# Protein abundance in sugarcane SP80-3280 leaf-roll explants after 7 days on 2,4-D (rows 1–248 of 1738)

Thin transverse slices of immature leaf roll from sugarcane cultivar SP80-3280 were cultured in the dark on Murashige and Skoog medium with 10 µM 2,4-D. 2,4-D is a synthetic auxin widely used to induce callus and somatic embryogenesis. After 7 days the explants were harvested as early callus-forming tissue.

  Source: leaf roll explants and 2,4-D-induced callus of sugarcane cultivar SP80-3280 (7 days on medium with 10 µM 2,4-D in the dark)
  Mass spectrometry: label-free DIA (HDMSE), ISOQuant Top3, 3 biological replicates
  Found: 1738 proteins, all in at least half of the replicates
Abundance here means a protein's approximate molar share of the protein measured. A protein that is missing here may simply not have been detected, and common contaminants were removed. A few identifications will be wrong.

| id | protein | share (ppm) |
| --- | --- | --- |
| Sspon.02G0008140-1A | elongation factor 1-alpha | 8700 |
| Sspon.04G0008860-1A | Glyceraldehyde-3-phosphate dehydrogenase 3, cytosolic | 7700 |
| Sspon.01G0011850-1T | sucrose synthase 2 | 7600 |
| Sspon.03G0000790-2C | fructose-bisphosphate aldolase, cytoplasmic isozyme | 6400 |
| Sspon.01G0052180-1C | L-ascorbate peroxidase 1, cytosolic | 5900 |
| Sspon.01G0047700-1P | elongation factor 2 | 5700 |
| Sspon.01G0019480-1A | malate dehydrogenase, cytoplasmic | 5700 |
| Sspon.04G0017410-1A | Phosphoglycerate kinase, cytosolic | 5600 |
| Sspon.08G0016040-2B | enolase 1 | 5500 |
| Sspon.02G0031860-4D | 5-methyltetrahydropteroyltriglutamate--homocysteine methyltransferase 1 | 5300 |
| Sspon.02G0011960-3C | heat shock protein 81-1 | 5300 |
| Sspon.01G0008860-2P | ricin B-like lectin R40C1 | 5200 |
| Sspon.06G0012300-2B | glyceraldehyde-3-phosphate dehydrogenase 1, cytosolic | 5200 |
| Sspon.01G0024740-1A | Pathogenesis-related protein 1 | 5200 |
| Sspon.07G0033790-2D | enolase 2 | 4800 |
| Sspon.06G0012930-1A | fructokinase-2 | 4600 |
| Sspon.03G0020430-1A | triosephosphate isomerase, cytosolic | 4500 |
| Sspon.07G0005790-1A | pyruvate decarboxylase 1 | 4500 |
| Sspon.02G0029090-3C | heat shock cognate 70 kDa protein 2 | 4500 |
| Sspon.06G0013840-1A | Adenosylhomocysteinase | 4400 |
| Sspon.07G0002670-2B | Guanine nucleotide-binding protein subunit beta-like protein A | 4200 |
| Sspon.04G0016470-1A | peptidyl-prolyl cis-trans isomerase | 4200 |
| Sspon.01G0052330-1P | pyruvate decarboxylase 2 | 4200 |
| Sspon.07G0013110-1T | glutathione S-transferase 4 | 4100 |
| Sspon.01G0022960-1A | probable UDP-arabinopyranose mutase 1 | 4100 |
| Sspon.02G0001740-1P | histone H2B.1 | 4000 |
| Sspon.05G0016040-3C | alcohol dehydrogenase 1 | 4000 |
| Sspon.07G0033790-1C | enolase 2 | 3800 |
| Sspon.04G0011250-1A | Peptidyl-prolyl cis-trans isomerase | 3800 |
| Sspon.03G0005720-1A | glutathione S-transferase 1 | 3800 |
| Sspon.04G0004050-2B | glutamine synthetase cytosolic isozyme 1-1 | 3700 |
| Sspon.04G0012290-2B | fructose-bisphosphate aldolase 1, cytoplasmic | 3700 |
| Sspon.06G0027590-1P | basic 7S globulin | 3600 |
| Sspon.06G0006090-2B | 14-3-3-like protein GF14-C | 3600 |
| Sspon.01G0008490-1P | putative EF-hand domain-containing protein | 3400 |
| Sspon.02G0049650-1C | ubiquitin-NEDD8-like protein RUB1 | 3400 |
| Sspon.03G0010130-1P | ketol-acid reductoisomerase, chloroplastic | 3200 |
| Sspon.08G0022540-2C | sucrose synthase 1 | 3100 |
| Sspon.07G0009240-1A | elongation factor 1-alpha | 3100 |
| Sspon.01G0049620-1B | UDP-glucose 6-dehydrogenase 5 | 3000 |
| Sspon.06G0024260-1B | 60S acidic ribosomal protein P0 | 3000 |
| Sspon.07G0023530-1B | tubulin alpha-1 chain | 2900 |
| Sspon.03G0027440-1B | glutathione S-transferase 3 | 2900 |
| Sspon.08G0020280-1B | elongation factor 1-gamma 3 | 2700 |
| Sspon.04G0012290-3C | fructose-bisphosphate aldolase 1, cytoplasmic | 2700 |
| Sspon.01G0062670-1D | ADP-ribosylation factor | 2700 |
| Sspon.08G0021760-2C | pyrophosphate--fructose 6-phosphate 1-phosphotransferase subunit beta-like | 2700 |
| Sspon.04G0018470-2B | eukaryotic initiation factor 4A-3 | 2600 |
| Sspon.03G0008800-1P | ATP synthase subunit beta, mitochondrial | 2600 |
| Sspon.03G0042170-1C | 1-aminocyclopropane-1-carboxylate oxidase 1 | 2500 |
| Sspon.05G0000820-1A | pyruvate kinase, cytosolic isozyme | 2500 |
| Sspon.06G0020090-1B | nascent polypeptide-associated complex subunit alpha-like protein 1 | 2500 |
| Sspon.06G0025370-1B | 14-3-3-like protein GF14-D | 2500 |
| Sspon.02G0023270-1A | Thioredoxin H-type | 2500 |
| Sspon.01G0001930-1A | 40S ribosomal protein SA | 2400 |
| Sspon.04G0008080-2B | adenosine kinase 2 | 2400 |
| Sspon.01G0048350-1B | predicted protein | 2300 |
| Sspon.01G0021190-1A | actin-2 | 2200 |
| Sspon.01G0014210-1A | nucleoside diphosphate kinase 1 | 2200 |
| Sspon.03G0003060-2C | Osmotin-like protein | 2200 |
| Sspon.02G0034040-1B | elongation factor 1-delta 1 | 2200 |
| Sspon.02G0000380-1A | L-ascorbate peroxidase 2, cytosolic | 2200 |
| Sspon.04G0017410-1P | phosphoglycerate kinase, cytosolic | 2200 |
| Sspon.06G0010630-1A | 40S ribosomal protein S3-3 | 2200 |
| Sspon.04G0016490-1A | glycine-rich protein 2 | 2200 |
| Sspon.02G0029080-1A | Osmotin-like protein | 2100 |
| Sspon.05G0009790-4D | 14-3-3-like protein GF14-6 | 2100 |
| Sspon.01G0006220-1A | ATP synthase subunit gamma, mitochondrial | 2100 |
| Sspon.03G0029970-1P | vegetative incompatibility protein HET-E-1-like | 2100 |
| Sspon.01G0004450-1A | proteasome subunit alpha type-6 | 2100 |
| Sspon.03G0006020-1A | aspartate aminotransferase, cytoplasmic | 2100 |
| Sspon.06G0013830-2B | Serine hydroxymethyltransferase 4 | 2000 |
| Sspon.05G0011390-1A | 40S ribosomal protein S10-1 | 2000 |
| Sspon.03G0016270-2B | Tubulin beta-2 chain | 2000 |
| Sspon.05G0002190-1P | D-3-phosphoglycerate dehydrogenase 3, chloroplastic-like | 2000 |
| Sspon.06G0016650-1T | xylanase inhibitor protein 2-like | 2000 |
| Sspon.01G0023150-3D | UDP-glucose 6-dehydrogenase 2 | 2000 |
| Sspon.03G0010040-1P | isocitrate dehydrogenase | 2000 |
| Sspon.02G0041800-1P | xylanase inhibitor protein 1-like | 2000 |
| Sspon.08G0014800-1A | profilin LP04 | 2000 |
| Sspon.02G0022460-1A | 40S ribosomal protein S2-3 | 1900 |
| Sspon.04G0021340-4D | luminal-binding protein | 1900 |
| Sspon.02G0001640-1A | elongation factor 1-beta | 1900 |
| Sspon.01G0052050-1C | trifunctional UDP-glucose 4,6-dehydratase/UDP-4-keto-6-deoxy-D-glucose 3,5-epimerase/UDP-4-keto-L-rhamnose-reductase RHM1 | 1900 |
| Sspon.04G0030010-1B | translationally-controlled tumor protein homolog | 1900 |
| Sspon.01G0032460-2B | salt tolerance protein | 1900 |
| Sspon.07G0015180-2B | glutathione S-transferase DHAR2 | 1900 |
| Sspon.01G0009220-3C | peroxidase 2 | 1900 |
| Sspon.01G0029750-1A | probable glutathione S-transferase GSTU1 | 1800 |
| Sspon.01G0025010-1P | glycine-rich RNA-binding protein 2 | 1800 |
| Sspon.01G0002980-1A | cell division control protein 48 homolog E | 1800 |
| Sspon.01G0011020-1A | Non-specific lipid transfer protein-like 1 | 1800 |
| Sspon.01G0017210-1A | alanine aminotransferase 2 | 1800 |
| Sspon.05G0002180-2C | D-3-phosphoglycerate dehydrogenase 3, chloroplastic-like | 1800 |
| Sspon.01G0013330-1A | Glutathione S-transferase U17 | 1800 |
| Sspon.06G0009730-1A | lactoylglutathione lyase | 1800 |
| Sspon.05G0009790-1A | 14-3-3-like protein GF14-6 | 1800 |
| Sspon.02G0008850-1A | unnamed protein product | 1800 |
| Sspon.08G0022540-3D | sucrose synthase 1 | 1800 |
| Sspon.05G0017460-2B | protein disulfide-isomerase | 1800 |
| Sspon.01G0047190-1B | 40S ribosomal protein S19 | 1800 |
| Sspon.03G0015020-3C | peroxidase 1-like | 1800 |
| Sspon.06G0023260-1B | putative aconitate hydratase, cytoplasmic | 1700 |
| Sspon.05G0019670-1P | Pyruvate kinase 1, cytosolic | 1700 |
| Sspon.08G0030160-1D | putative transcription factor Hap3/NF-YB family | 1700 |
| Sspon.05G0018830-1A | actin-7 | 1700 |
| Sspon.01G0033080-1A | histone H2A-like | 1700 |
| Sspon.05G0034560-1C | alcohol dehydrogenase 2 | 1700 |
| Sspon.01G0029070-1A | tubulin alpha-3 chain | 1700 |
| Sspon.04G0005750-4D | 60S ribosomal protein L12-1 | 1700 |
| Sspon.02G0008310-1A | UDP-glucose pyrophosphorylase2 | 1700 |
| Sspon.03G0027260-1B | 6-phosphogluconate dehydrogenase, decarboxylating 1 | 1700 |
| Sspon.03G0015920-1A | Thiamine pyrophosphate enzyme, C-terminal TPP-binding | 1700 |
| Sspon.02G0039620-1P | Polyadenylate-binding protein 2 | 1700 |
| Sspon.02G0027500-4D | Glycine-rich RNA-binding protein 3 mitochondrial | 1700 |
| Sspon.08G0016220-1A | transketolase, chloroplastic | 1600 |
| Sspon.07G0017580-2B | V-type proton ATPase subunit C | 1600 |
| Sspon.02G0016020-1A | mitochondrial outer membrane protein porin 1 | 1600 |
| Sspon.02G0021530-2B | calreticulin | 1600 |
| Sspon.07G0027630-2D | cytochrome b5 | 1600 |
| Sspon.06G0027590-1B | basic 7S globulin | 1600 |
| Sspon.06G0007580-3C | pyrophosphate--fructose 6-phosphate 1-phosphotransferase subunit alpha-like | 1600 |
| Sspon.04G0014930-4D | elongation factor 1-gamma 2 | 1600 |
| Sspon.01G0057070-1C | CBS domain-containing protein CBSX3, mitochondrial | 1500 |
| Sspon.02G0004830-1A | polygalacturonase inhibitor 1 | 1500 |
| Sspon.04G0001130-2C | proliferating cell nuclear antigen | 1500 |
| Sspon.06G0010980-2B | caffeic acid 3-O-Methyltransferase | 1500 |
| Sspon.04G0000890-1A | 60S ribosomal protein L23 | 1500 |
| Sspon.06G0009750-1A | polyphenol oxidase I, chloroplastic-like | 1500 |
| Sspon.01G0003170-3C | phosphoserine aminotransferase 1, chloroplastic-like | 1500 |
| Sspon.02G0023950-2B | ML domain protein | 1500 |
| Sspon.08G0024210-1B | 6-phosphogluconate dehydrogenase, decarboxylating 1 | 1500 |
| Sspon.02G0031860-3C | methionine synthase | 1500 |
| Sspon.03G0008800-2B | 65-kDa microtubule-associated protein 3 | 1500 |
| Sspon.02G0042000-1B | 40S ribosomal protein S18 | 1500 |
| Sspon.05G0014650-1P | bifunctional L-3-cyanoalanine synthase/cysteine synthase 2, mitochondrial | 1500 |
| Sspon.01G0009220-1P | Cationic peroxidase 1 | 1500 |
| Sspon.01G0006110-1A | probable mitochondrial-processing peptidase subunit beta, mitochondrial | 1500 |
| Sspon.04G0012460-1A | co-chaperone protein SBA1 | 1500 |
| Sspon.05G0014650-1A | bifunctional L-3-cyanoalanine synthase/cysteine synthase 2, mitochondrial | 1400 |
| Sspon.04G0007750-1A | proteasome subunit alpha type-2 | 1400 |
| Sspon.01G0027140-2C | Actin-1 | 1400 |
| Sspon.01G0027980-1A | alcohol dehydrogenase 1 isoform X1 | 1400 |
| Sspon.08G0007100-2B | V-type proton ATPase subunit B 1 | 1400 |
| Sspon.01G0037240-3D | 40S ribosomal protein S20-2-like | 1400 |
| Sspon.02G0008310-1T | UDP-glucose pyrophosphorylase2 | 1400 |
| Sspon.07G0003280-2B | mitochondrial outer membrane protein porin 2-like | 1400 |
| Sspon.03G0001350-2B | Fructokinase-1 | 1400 |
| Sspon.05G0022560-2D | pathogenesis-related protein 1 | 1400 |
| Sspon.01G0003170-1A | phosphoserine aminotransferase 1, chloroplastic-like | 1300 |
| Sspon.02G0007140-1A | ras-related protein RABH1b | 1300 |
| Sspon.04G0002890-2B | 2-Cys peroxiredoxin BAS1, chloroplastic | 1300 |
| Sspon.05G0018980-3C | AB hydrolase superfamily protein YfhM-like | 1300 |
| Sspon.08G0016380-1A | histone H3.3 | 1300 |
| Sspon.07G0016040-1A | actin-97 | 1300 |
| Sspon.02G0004590-1A | tubulin alpha-1 chain | 1300 |
| Sspon.08G0016040-1A | enolase 1 | 1300 |
| Sspon.06G0010980-1A | caffeic acid 3-O-methyltransferase | 1300 |
| Sspon.01G0042790-1B | Alanine aminotransferase 2 | 1300 |
| Sspon.03G0021880-2B | phospholipase D alpha 1 | 1300 |
| Sspon.01G0005520-1A | 40S ribosomal protein S3a | 1300 |
| Sspon.08G0012290-1A | 40S ribosomal protein S17-4 | 1300 |
| Sspon.01G0019080-1A | chaperonin CPN60-2, mitochondrial | 1300 |
| Sspon.07G0024880-1B | superoxide dismutase | 1300 |
| Sspon.01G0025420-1A | proteasome subunit beta type-2 | 1300 |
| Sspon.01G0009630-1A | 40S ribosomal protein S21 | 1300 |
| Sspon.08G0007670-1A | 60S ribosomal protein L11 | 1300 |
| Sspon.03G0022570-1A | acyl transferase 9 | 1300 |
| Sspon.01G0026900-1A | NADH dehydrogenase [ubiquinone] iron-sulfur protein 1, mitochondrial | 1300 |
| Sspon.01G0000510-1A | transcription factor | 1300 |
| Sspon.07G0010050-3C | ERBB-3 BINDING PROTEIN 1 | 1300 |
| Sspon.07G0000910-1A | Thioredoxin H-type | 1300 |
| Sspon.02G0031930-1A | cysteine synthase | 1300 |
| Sspon.04G0014380-2C | phosphoenolpyruvate carboxylase | 1300 |
| Sspon.01G0010410-1P | chaperonin | 1300 |
| Sspon.01G0009440-1A | 60S ribosomal protein L22-2 | 1300 |
| Sspon.03G0010210-1P | malate dehydrogenase, mitochondrial-like | 1200 |
| Sspon.04G0022930-3D | ADP,ATP carrier protein 2, mitochondrial | 1200 |
| Sspon.03G0003870-2C | ubiquitin-conjugating enzyme E2-17 kDa-like | 1200 |
| Sspon.03G0004220-1A | cysteine proteinase inhibitor | 1200 |
| Sspon.04G0001300-1A | 26S proteasome regulatory subunit 6A homolog | 1200 |
| Sspon.05G0012190-1A | calnexin homolog | 1200 |
| Sspon.03G0010040-1A | cytosolic isocitrate dehydrogenase | 1200 |
| Sspon.06G0021590-1B | malate dehydrogenase, chloroplastic-like | 1200 |
| Sspon.06G0003220-1A | 14-3-3-like protein GF14-C | 1200 |
| Sspon.08G0024680-2P | chitinase | 1200 |
| Sspon.04G0021790-1B | glutathione reductase, cytosolic | 1200 |
| Sspon.01G0026860-2D | phosphoglucomutase, cytoplasmic 2 | 1200 |
| Sspon.02G0028800-1A | ATP-citrate synthase alpha chain protein 3 | 1200 |
| Sspon.01G0007630-2C | tubulin alpha-2 chain | 1200 |
| Sspon.07G0027970-1B | Ubiquitin-activating enzyme E1 2 | 1200 |
| Sspon.01G0049540-1B | eukaryotic translation initiation factor 5A-2 | 1200 |
| Sspon.01G0050940-1C | 40S ribosomal protein S28 | 1200 |
| Sspon.02G0037250-1B | triosephosphate isomerase, chloroplastic | 1200 |
| Sspon.03G0005770-1A | probable indole-3-acetic acid-amido synthetase GH3.2 | 1200 |
| Sspon.06G0023260-2C | putative aconitate hydratase, cytoplasmic | 1200 |
| Sspon.08G0010420-2B | ketose-bisphosphate aldolase class-II family protein | 1200 |
| Sspon.02G0026790-1A | xylanase inhibitor protein 1-like | 1200 |
| Sspon.02G0019440-1A | aquaporin PIP2-1 | 1200 |
| Sspon.01G0031280-1A | actin-depolymerizing factor 3 | 1100 |
| Sspon.06G0032050-1C | T-complex protein 1 subunit theta | 1100 |
| Sspon.07G0001510-1A | 60S acidic ribosomal protein P2A | 1100 |
| Sspon.01G0039070-2C | protein IN2-1 homolog B isoform X2 | 1100 |
| Sspon.07G0001660-1A | T-complex protein 1 subunit theta | 1100 |
| Sspon.07G0016970-1A | putative disease resistance RPP13-like protein 3 | 1100 |
| Sspon.07G0037910-1D | GTP-binding nuclear protein Ran-2 | 1100 |
| Sspon.02G0030070-1A | Adenine phosphoribosyltransferase 1 | 1100 |
| Sspon.02G0018830-2P | Structure and catalytic mechanism of monodehydroascorbate reductase, MDHAR, from Oryza sativa L. japonica | 1100 |
| Sspon.07G0004160-3D | non-symbiotic hemoglobin-like isoform X2 | 1100 |
| Sspon.08G0003570-3C | 40S ribosomal protein S14 | 1100 |
| Sspon.05G0012970-1P | 2,3-dimethylmalate lyase-like | 1100 |
| Sspon.05G0000690-1A | stem-specific protein TSJT1 | 1100 |
| Sspon.01G0013360-6P | probable glutathione S-transferase GSTU6 | 1100 |
| Sspon.04G0030660-1P | 3-ketoacyl-CoA thiolase 2, peroxisomal-like | 1100 |
| Sspon.06G0023250-1B | polyphenol oxidase I, chloroplastic-like | 1100 |
| Sspon.03G0015040-1A | S-adenosylmethionine synthase 1 | 1100 |
| Sspon.02G0010910-1A | proteasome subunit beta type-1 | 1100 |
| Sspon.05G0036590-1C | Clathrin heavy chain 2 -like protein | 1100 |
| Sspon.03G0017970-2B | Monocopper oxidase-like protein SKU5 | 1100 |
| Sspon.04G0001610-1A | leucine aminopeptidase 2, chloroplastic | 1100 |
| Sspon.02G0004530-1A | succinate--CoA ligase | 1100 |
| Sspon.03G0015850-2P | S-adenosylmethionine synthase 1 | 1100 |
| Sspon.03G0018250-4D | ricin B-like lectin R40G3 | 1100 |
| Sspon.04G0008050-1A | phenylalanine ammonia-lyase | 1100 |
| Sspon.02G0022200-2B | 40S ribosomal protein S12 | 1100 |
| Sspon.02G0001640-2C | elongation factor 1-beta | 1000 |
| Sspon.05G0036460-1C | peroxidase 4-like isoform X3 | 1000 |
| Sspon.06G0027590-2C | basic 7S globulin | 1000 |
| Sspon.03G0020730-3D | probable histone H2B.1 | 1000 |
| Sspon.08G0018850-2C | tubulin beta-1 chain | 1000 |
| Sspon.01G0020440-1A | Eukaryotic translation initiation factor 2 subunit alpha | 1000 |
| Sspon.03G0006890-1P | ATP-dependent 6-phosphofructokinase 6-like | 1000 |
| Sspon.07G0001500-1A | 40S ribosomal protein S12 | 1000 |
| Sspon.08G0013240-3C | 60S ribosomal protein L9 | 1000 |
| Sspon.04G0008670-1P | chitinase B | 1000 |
| Sspon.01G0052460-1C | 40S ribosomal protein S7 | 1000 |
| Sspon.07G0012540-4D | importin subunit alpha-1b | 1000 |
| Sspon.03G0000100-1A | transaldolase isoform X1 | 1000 |
| Sspon.08G0001270-3C | endoplasmin homolog | 1000 |
| Sspon.06G0020430-2C | Proline--tRNA ligase, cytoplasmic | 1000 |
| Sspon.07G0011420-4D | NADP-dependent malic enzyme, chloroplastic-like | 1000 |
| Sspon.01G0024520-1P | 5-methyltetrahydropteroyltriglutamate--homocysteine methyltransferase 1 | 1000 |
| Sspon.05G0027810-1B | heat shock protein 82 | 990 |
| Sspon.06G0004770-1A | ATP synthase subunit d, mitochondrial | 990 |
| Sspon.07G0025830-1B | germin-like protein 8-14 | 980 |
| Sspon.02G0023390-1A | 60S ribosomal protein L4-1 | 980 |
| Sspon.03G0037780-1C | cationic peroxidase SPC4-like | 970 |
| Sspon.01G0012000-1A | probable nucleoredoxin 1-1 | 960 |

Besides glycolytic enzymes and elongation factors, pyruvate decarboxylase 1 and 2 and alcohol dehydrogenase 1 rank high, consistent with fermentative, low-oxygen metabolism in explants kept on gelled medium in closed tubes. Pathogenesis-related protein 1 and the ethylene-forming enzyme ACC oxidase 1 also rank high, a likely response to wounding and culture stress.